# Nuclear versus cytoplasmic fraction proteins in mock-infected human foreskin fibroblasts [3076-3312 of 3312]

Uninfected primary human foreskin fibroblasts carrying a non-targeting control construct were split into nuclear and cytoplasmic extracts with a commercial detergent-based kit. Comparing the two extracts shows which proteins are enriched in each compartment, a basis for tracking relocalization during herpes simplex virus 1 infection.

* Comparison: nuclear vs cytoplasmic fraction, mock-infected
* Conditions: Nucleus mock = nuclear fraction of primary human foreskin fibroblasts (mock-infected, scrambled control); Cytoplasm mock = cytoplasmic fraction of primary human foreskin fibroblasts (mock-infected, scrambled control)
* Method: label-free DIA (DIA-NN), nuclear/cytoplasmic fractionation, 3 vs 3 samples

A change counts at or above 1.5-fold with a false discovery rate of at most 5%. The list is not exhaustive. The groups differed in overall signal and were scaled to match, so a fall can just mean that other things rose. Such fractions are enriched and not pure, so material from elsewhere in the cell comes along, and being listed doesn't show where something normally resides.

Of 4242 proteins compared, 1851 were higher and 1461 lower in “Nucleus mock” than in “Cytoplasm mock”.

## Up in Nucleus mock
gene,protein_id,protein,fold,replicates_agreeing
FAM234A,Q9H0X4,Protein FAM234A,1.7x,3/3
CACUL1,Q86Y37,CDK2-associated and cullin domain-containing protein 1,1.7x,2/2
PIP5K1C,O60331,Phosphatidylinositol 4-phosphate 5-kinase type-1 gamma,1.7x,3/3
YBX3,P16989,Y-box-binding protein 3,1.7x,3/3
DDX20,Q9UHI6,Probable ATP-dependent RNA helicase DDX20,1.7x,3/3
GHITM,Q9H3K2,Growth hormone-inducible transmembrane protein,1.7x,3/3
RPS27/RPS27L,P42677,Small ribosomal subunit protein eS27,1.7x,3/3
PSMA3,P25788,Proteasome subunit alpha type-3,1.7x,3/3
MKLN1,Q9UL63,Muskelin,1.7x,3/3
POLB,P06746,DNA polymerase beta,1.7x,3/3
ABLIM3,O94929,Actin-binding LIM protein 3,1.7x,3/3
PSMB9,P28065,Proteasome subunit beta type-9,1.7x,3/3
DHX9,Q08211,ATP-dependent RNA helicase A,1.7x,3/3
BHLHE40,O14503,Class E basic helix-loop-helix protein 40,1.7x,2/2
PPP4R3A,Q6IN85,Serine/threonine-protein phosphatase 4 regulatory subunit 3A,1.7x,3/3
SSH1,Q8WYL5,Protein phosphatase Slingshot homolog 1,1.7x,3/3
PSMB6,P28072,Proteasome subunit beta type-6,1.7x,3/3
COX20,Q5RI15,"Cytochrome c oxidase assembly protein COX20, mitochondrial",1.7x,3/3
OSBPL3,Q9H4L5,Oxysterol-binding protein-related protein 3,1.7x,3/3
TSPYL5,Q86VY4,Testis-specific Y-encoded-like protein 5,1.7x,3/3
PCF11,O94913,Pre-mRNA cleavage complex 2 protein Pcf11,1.7x,3/3
OCIAD2,Q56VL3,OCIA domain-containing protein 2,1.7x,3/3
RPL23,P62829,Large ribosomal subunit protein uL14,1.7x,3/3
LRRC7/ERBIN,Q96NW7,Leucine-rich repeat-containing protein 7,1.7x,2/2
TMEM120A,Q9BXJ8,Transmembrane protein 120A,1.7x,3/3
ATP8B2,P98198,Phospholipid-transporting ATPase ID,1.7x,3/3
COX6B1,P14854,Cytochrome c oxidase subunit 6B1,1.7x,3/3
PSMB1,P20618,Proteasome subunit beta type-1,1.7x,3/3
EDC4,Q6P2E9,Enhancer of mRNA-decapping protein 4,1.7x,3/3
STX3,Q13277,Syntaxin-3,1.7x,2/2
TMED4,Q7Z7H5,Transmembrane emp24 domain-containing protein 4,1.7x,3/3
SKIC8,Q9GZS3,Superkiller complex protein 8,1.7x,3/3
DDB1,Q16531,DNA damage-binding protein 1,1.7x,3/3
VTI1B,Q9UEU0,Vesicle transport through interaction with t-SNAREs homolog 1B,1.7x,3/3
CLTA,P09496,Clathrin light chain A,1.7x,3/3
PSMB3,P49720,Proteasome subunit beta type-3,1.7x,3/3
EFHD2,Q96C19,EF-hand domain-containing protein D2,1.7x,3/3
CTSK,P43235,Cathepsin K,1.7x,3/3
DIPK2A,Q8NDZ4,Divergent protein kinase domain 2A,1.7x,3/3
GPR89A/GPR89B,B7ZAQ6,Golgi pH regulator A,1.7x,3/3
TOR4A,Q9NXH8,Torsin-4A,1.6x,3/3
CLCN7,P51798,H(+)/Cl(-) exchange transporter 7,1.6x,3/3
SEC16A,O15027,Protein transport protein Sec16A,1.6x,3/3
PSMA2,P25787,Proteasome subunit alpha type-2,1.6x,3/3
DHX38,Q92620,Pre-mRNA-splicing factor ATP-dependent RNA helicase PRP16,1.6x,3/3
DNAJB14,Q8TBM8,DnaJ homolog subfamily B member 14,1.6x,3/3
HDGFL3,Q9Y3E1,Hepatoma-derived growth factor-related protein 3,1.6x,2/2
IWS1,Q96ST2,Protein IWS1 homolog,1.6x,3/3
TMEM63A,O94886,Mechanosensitive cation channel TMEM63A,1.6x,3/3
PIP4K2A,P48426,Phosphatidylinositol 5-phosphate 4-kinase type-2 alpha,1.6x,3/3
PSMA1,P25786,Proteasome subunit alpha type-1,1.6x,3/3
HACD2,Q6Y1H2,Very-long-chain (3R)-3-hydroxyacyl-CoA dehydratase 2,1.6x,3/3
QSOX2,Q6ZRP7,Sulfhydryl oxidase 2,1.6x,3/3
MBNL2/MBNL1,Q5VZF2,Muscleblind-like protein 2,1.6x,3/3
SPIN1,Q9Y657,Spindlin-1,1.6x,3/3
SLC4A7,Q9Y6M7,Sodium bicarbonate cotransporter 3,1.6x,3/3
SSBP1,Q04837,"Single-stranded DNA-binding protein, mitochondrial",1.6x,3/3
SLC30A1,Q9Y6M5,Proton-coupled zinc antiporter SLC30A1,1.6x,3/3
CFL2,Q9Y281,Cofilin-2,1.6x,3/3
CCNYL1,Q8N7R7,Cyclin-Y-like protein 1,1.6x,3/3
GRSF1,Q12849,G-rich sequence factor 1,1.6x,3/3
XRCC6,P12956,X-ray repair cross-complementing protein 6,1.6x,3/3
SLC8A1,P32418,Sodium/calcium exchanger 1,1.6x,3/3
ZBTB21,Q9ULJ3,Zinc finger and BTB domain-containing protein 21,1.6x,3/3
RPA2,P15927,Replication protein A 32 kDa subunit,1.6x,3/3
RBIS,Q8N0T1,Ribosomal biogenesis factor,1.6x,3/3
RBM27,Q9P2N5,RNA-binding protein 27,1.6x,3/3
SUMO3,P55854,Small ubiquitin-related modifier 3,1.6x,3/3
SLC39A7,Q92504,Zinc transporter SLC39A7,1.6x,3/3
DNAJB6,O75190,DnaJ homolog subfamily B member 6,1.6x,3/3
DGAT1,O75907,Diacylglycerol O-acyltransferase 1,1.6x,3/3
IGF2BP2,Q9Y6M1,Insulin-like growth factor 2 mRNA-binding protein 2,1.6x,3/3
SLC12A9,Q9BXP2,Solute carrier family 12 member 9,1.6x,3/3
PSMB2,P49721,Proteasome subunit beta type-2,1.6x,3/3
SLC15A4,Q8N697,Solute carrier family 15 member 4,1.6x,3/3
PSMA7,O14818,Proteasome subunit alpha type-7,1.6x,3/3
MBD1,Q9UIS9,Methyl-CpG-binding domain protein 1,1.6x,3/3
COL5A2,P05997,Collagen alpha-2(V) chain,1.6x,3/3
ROR2,Q01974,Tyrosine-protein kinase transmembrane receptor ROR2,1.6x,2/2
POLD2,P49005,DNA polymerase delta subunit 2,1.6x,3/3
MEAK7,Q6P9B6,MTOR-associated protein MEAK7,1.6x,3/3
NCAPH,Q15003,Condensin complex subunit 2,1.6x,3/3
SUDS3,Q9H7L9,Sin3 histone deacetylase corepressor complex component SDS3,1.6x,3/3
NOSIP,Q9Y314,Nitric oxide synthase-interacting protein,1.6x,3/3
ADGRA2,Q96PE1,Adhesion G protein-coupled receptor A2,1.6x,3/3
TPM3/TPM2/TPM1/…,P06753,Tropomyosin alpha-3 chain,1.6x,3/3
RHBDF1,Q96CC6,Inactive rhomboid protein 1,1.6x,3/3
SUGP1,Q8IWZ8,SURP and G-patch domain-containing protein 1,1.6x,3/3
GLG1,Q92896,Golgi apparatus protein 1,1.6x,3/3
EPB41L2,O43491,Band 4.1-like protein 2,1.5x,3/3
KPNA4,O00629,Importin subunit alpha-3,1.5x,3/3
MFSD10,Q14728,Major facilitator superfamily domain-containing protein 10,1.5x,3/3
CLINT1,Q14677,Clathrin interactor 1,1.5x,3/3
RHBDD2,Q6NTF9,Rhomboid domain-containing protein 2,1.5x,3/3
STING1,Q86WV6,Stimulator of interferon genes protein,1.5x,3/3
STX5,Q13190,Syntaxin-5,1.5x,3/3
CPSF6,Q16630,Cleavage and polyadenylation specificity factor subunit 6,1.5x,3/3
ANGPTL2,Q9UKU9,Angiopoietin-related protein 2,1.5x,2/2
TMEM214,Q6NUQ4,Transmembrane protein 214,1.5x,3/3
CANT1,Q8WVQ1,Soluble calcium-activated nucleotidase 1,1.5x,3/3
CUL4A,Q13619,Cullin-4A,1.5x,3/3
KPNA1,P52294,Importin subunit alpha-5,1.5x,3/3
PCNA,P12004,Proliferating cell nuclear antigen,1.5x,3/3
CEPT1,Q9Y6K0,Choline/ethanolaminephosphotransferase 1,1.5x,3/3
IGF2BP3,O00425,Insulin-like growth factor 2 mRNA-binding protein 3,1.5x,3/3
TMEM126A,Q9H061,Transmembrane protein 126A,1.5x,3/3
TMED3,Q9Y3Q3,Transmembrane emp24 domain-containing protein 3,1.5x,3/3
ORC3,Q9UBD5,Origin recognition complex subunit 3,1.5x,3/3
APH1B,Q8WW43,Gamma-secretase subunit APH-1B,1.5x,2/2
RPL36,Q9Y3U8,Large ribosomal subunit protein eL36,1.5x,3/3

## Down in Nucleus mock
symbol,protein_id,name,fold,replicates_agreeing
CYFIP1,Q7L576,Cytoplasmic FMR1-interacting protein 1,1.8x,3/3
LARP1B/LARP1,Q659C4,La-related protein 1B,1.8x,3/3
TIMM29,Q9BSF4,Mitochondrial import inner membrane translocase subunit Tim29,1.8x,3/3
CSRP2,Q16527,Cysteine and glycine-rich protein 2,1.8x,3/3
CLPTM1L,Q96KA5,Lipid scramblase CLPTM1L,1.8x,3/3
ATP2B1,P20020,Plasma membrane calcium-transporting ATPase 1,1.8x,3/3
CHMP6,Q96FZ7,Charged multivesicular body protein 6,1.7x,3/3
EIF3I,Q13347,Eukaryotic translation initiation factor 3 subunit I,1.7x,3/3
FUBP1,Q96AE4,Far upstream element-binding protein 1,1.7x,3/3
SCAMP4,Q969E2,Secretory carrier-associated membrane protein 4,1.7x,3/3
GEMIN5,Q8TEQ6,Gem-associated protein 5,1.7x,3/3
TUBGCP2,Q9BSJ2,Gamma-tubulin complex component 2,1.7x,3/3
EIF3L,Q9Y262,Eukaryotic translation initiation factor 3 subunit L,1.7x,3/3
COL4A2,P08572,Collagen alpha-2(IV) chain,1.7x,3/3
RPL8,P62917,Large ribosomal subunit protein uL2,1.7x,3/3
OTUD4,Q01804,OTU domain-containing protein 4,1.7x,3/3
FAF1,Q9UNN5,FAS-associated factor 1,1.7x,2/2
MRPL16,Q9NX20,Large ribosomal subunit protein uL16m,1.7x,2/2
ITGA3,P26006,Integrin alpha-3,1.7x,3/3
CEP170,Q5SW79,Centrosomal protein of 170 kDa,1.7x,3/3
HNRNPUL1,Q9BUJ2,Heterogeneous nuclear ribonucleoprotein U-like protein 1,1.7x,3/3
MFSD1,Q9H3U5,Lysosomal dipeptide transporter MFSD1,1.7x,3/3
SLC25A22,Q9H936,Mitochondrial glutamate carrier 1,1.7x,3/3
ZC3HAV1,Q7Z2W4,Zinc finger CCCH-type antiviral protein 1,1.7x,3/3
NNT,Q13423,"NAD(P) transhydrogenase, mitochondrial",1.7x,3/3
ADGB,Q8N7X0,Androglobin,1.7x,3/3
DIP2B,Q9P265,Disco-interacting protein 2 homolog B,1.7x,3/3
BCL9L,Q86UU0,B-cell CLL/lymphoma 9-like protein,1.7x,2/2
SFXN3,Q9BWM7,Sideroflexin-3,1.7x,3/3
KIF13A,Q9H1H9,Kinesin-like protein KIF13A,1.7x,2/2
BAIAP2,Q9UQB8,BAR/IMD domain-containing adapter protein 2,1.7x,2/2
LTV1,Q96GA3,Protein LTV1 homolog,1.7x,2/2
FGF2,P09038,Fibroblast growth factor 2,1.7x,3/3
EIF2S2,P20042,Eukaryotic translation initiation factor 2 subunit 2,1.7x,3/3
IFI16,Q16666,Gamma-interferon-inducible protein 16,1.7x,3/3
NSF,P46459,Vesicle-fusing ATPase,1.7x,3/3
EIF3E,P60228,Eukaryotic translation initiation factor 3 subunit E,1.7x,3/3
ASPH,Q12797,Aspartyl/asparaginyl beta-hydroxylase,1.7x,3/3
CDC42BPB,Q9Y5S2,Serine/threonine-protein kinase MRCK beta,1.7x,3/3
CRYBG1,Q9Y4K1,Beta/gamma crystallin domain-containing protein 1,1.7x,3/3
KIFC1,Q9BW19,Kinesin-like protein KIFC1,1.7x,3/3
RRAGA,Q7L523,Ras-related GTP-binding protein A,1.7x,3/3
SMAD2,Q15796,Mothers against decapentaplegic homolog 2,1.7x,2/2
LAMB1,P07942,Laminin subunit beta-1,1.7x,3/3
COPS7A,Q9UBW8,COP9 signalosome complex subunit 7a,1.7x,3/3
AFAP1,Q8N556,Actin filament-associated protein 1,1.7x,3/3
PCOLCE,Q15113,Procollagen C-endopeptidase enhancer 1,1.7x,3/3
EIF3D,O15371,Eukaryotic translation initiation factor 3 subunit D,1.7x,3/3
RRN3,Q9NYV6,RNA polymerase I-specific transcription initiation factor RRN3,1.7x,2/2
PTP4A1,Q93096,Protein tyrosine phosphatase type IVA 1,1.7x,3/3
SGPL1,O95470,Sphingosine-1-phosphate lyase 1,1.7x,3/3
MLEC,Q14165,Malectin,1.7x,3/3
COL15A1,P39059,Collagen alpha-1(XV) chain,1.7x,2/2
PRKRA,O75569,Interferon-inducible double-stranded RNA-dependent protein kinase activator A,1.7x,3/3
COPS2,P61201,COP9 signalosome complex subunit 2,1.7x,3/3
LARP1,Q6PKG0,La-related protein 1,1.7x,3/3
ITSN2,Q9NZM3,Intersectin-2,1.7x,3/3
EPS15L1,Q9UBC2,Epidermal growth factor receptor substrate 15-like 1,1.7x,3/3
FANCI,Q9NVI1,Fanconi anemia group I protein,1.7x,3/3
UQCRB,P14927,Cytochrome b-c1 complex subunit 7,1.7x,3/3
COPS7B,Q9H9Q2,COP9 signalosome complex subunit 7b,1.7x,2/2
DNAAF10,Q96MX6,Dynein axonemal assembly factor 10,1.7x,2/2
PDRG1,Q9NUG6,p53 and DNA damage-regulated protein 1,1.6x,2/2
RPAP3,Q9H6T3,RNA polymerase II-associated protein 3,1.6x,2/2
CUL3,Q13618,Cullin-3,1.6x,3/3
MOGS,Q13724,Mannosyl-oligosaccharide glucosidase,1.6x,3/3
DDOST,P39656,Dolichyl-diphosphooligosaccharide--protein glycosyltransferase 48 kDa subunit,1.6x,3/3
PYCR1,P32322,"Pyrroline-5-carboxylate reductase 1, mitochondrial",1.6x,3/3
EIF3B,P55884,Eukaryotic translation initiation factor 3 subunit B,1.6x,3/3
RPL29,P47914,Large ribosomal subunit protein eL29,1.6x,3/3
AURKAIP1,Q9NWT8,Small ribosomal subunit protein mS38,1.6x,2/2
GET4,Q7L5D6,Golgi to ER traffic protein 4 homolog,1.6x,3/3
AP1S2,P56377,AP-1 complex subunit sigma-2,1.6x,3/3
LPCAT1,Q8NF37,Lysophosphatidylcholine acyltransferase 1,1.6x,3/3
PDGFRB,P09619,Platelet-derived growth factor receptor beta,1.6x,3/3
VCP,P55072,Transitional endoplasmic reticulum ATPase,1.6x,3/3
MRPL11,Q9Y3B7,Large ribosomal subunit protein uL11m,1.6x,2/2
RPL28,P46779,Large ribosomal subunit protein eL28,1.6x,3/3
RPS18,P62269,Small ribosomal subunit protein uS13,1.6x,3/3
TMEM33,P57088,Transmembrane protein 33,1.6x,3/3
LRRC59,Q96AG4,Leucine-rich repeat-containing protein 59,1.6x,3/3
ADA,P00813,Adenosine deaminase,1.6x,3/3
PREP,P48147,Prolyl endopeptidase,1.6x,2/2
CHMP2A,O43633,Charged multivesicular body protein 2a,1.6x,3/3
FAM50A,Q14320,Protein FAM50A,1.6x,3/3
BABAM2,Q9NXR7,BRISC and BRCA1-A complex member 2,1.6x,3/3
RRBP1,Q9P2E9,Ribosome-binding protein 1,1.6x,3/3
RAB6D/RAB6C,Q53S08,Ras-related protein Rab-6D,1.6x,2/2
SREK1,Q8WXA9,Splicing regulatory glutamine/lysine-rich protein 1,1.6x,3/3
COL4A1,P02462,Collagen alpha-1(IV) chain,1.6x,2/2
DNAJB2,P25686,DnaJ homolog subfamily B member 2,1.6x,3/3
RNF213,Q63HN8,E3 ubiquitin-protein ligase RNF213,1.6x,3/3
PRRX1,P54821,Paired mesoderm homeobox protein 1,1.6x,3/3
VPS45,Q9NRW7,Vacuolar protein sorting-associated protein 45,1.6x,3/3
MRPS15,P82914,Small ribosomal subunit protein uS15m,1.6x,3/3
CHMP1A,Q9HD42,Charged multivesicular body protein 1a,1.6x,3/3
RPS16,P62249,Small ribosomal subunit protein uS9,1.6x,3/3
PPP4C,P60510,Serine/threonine-protein phosphatase 4 catalytic subunit,1.6x,3/3
SLC25A10,Q9UBX3,Mitochondrial dicarboxylate carrier,1.6x,3/3
BRCC3,P46736,Lys-63-specific deubiquitinase BRCC36,1.5x,3/3
TRAM2,Q15035,Translocating chain-associated membrane protein 2,1.5x,3/3
JAK1,P23458,Tyrosine-protein kinase JAK1,1.5x,3/3
STXBP1,P61764,Syntaxin-binding protein 1,1.5x,3/3
GRPEL1,Q9HAV7,"GrpE protein homolog 1, mitochondrial",1.5x,2/2
RIN1,Q13671,Ras and Rab interactor 1,1.5x,3/3
IKBIP,Q70UQ0,Inhibitor of nuclear factor kappa-B kinase-interacting protein,1.5x,3/3
DAB2IP,Q5VWQ8,Disabled homolog 2-interacting protein,1.5x,3/3
TUBG1,P23258,Tubulin gamma-1 chain,1.5x,3/3
ZMPSTE24,O75844,CAAX prenyl protease 1 homolog,1.5x,3/3
SLC67A1,Q96BI1,Solute carrier family 67 member A1,1.5x,3/3
NDUFA4,O00483,Cytochrome c oxidase subunit NDUFA4,1.5x,3/3
ACTN1,P12814,Alpha-actinin-1,1.5x,3/3
NFS1,Q9Y697,Cysteine desulfurase,1.5x,2/2
GAS6,Q14393,Growth arrest-specific protein 6,1.5x,2/2
RPN2,P04844,Dolichyl-diphosphooligosaccharide--protein glycosyltransferase subunit 2,1.5x,3/3
PBXIP1,Q96AQ6,Pre-B-cell leukemia transcription factor-interacting protein 1,1.5x,3/3
CDK7,P50613,Cyclin-dependent kinase 7,1.5x,3/3
EIF3M,Q7L2H7,Eukaryotic translation initiation factor 3 subunit M,1.5x,3/3
SKP1,P63208,S-phase kinase-associated protein 1,1.5x,3/3
COL3A1,P02461,Collagen alpha-1(III) chain,1.5x,3/3
STX12,Q86Y82,Syntaxin-12,1.5x,3/3
LOXL2,Q9Y4K0,Lysyl oxidase homolog 2,1.5x,3/3
RPL24,P83731,Large ribosomal subunit protein eL24,1.5x,3/3
DLD,P09622,"Dihydrolipoyl dehydrogenase, mitochondrial",1.5x,3/3
UQCRC2,P22695,"Cytochrome b-c1 complex subunit 2, mitochondrial",1.5x,3/3
UBA6,A0AVT1,Ubiquitin-like modifier-activating enzyme 6,1.5x,3/3
RPL37A,P61513,Large ribosomal subunit protein eL43,1.5x,3/3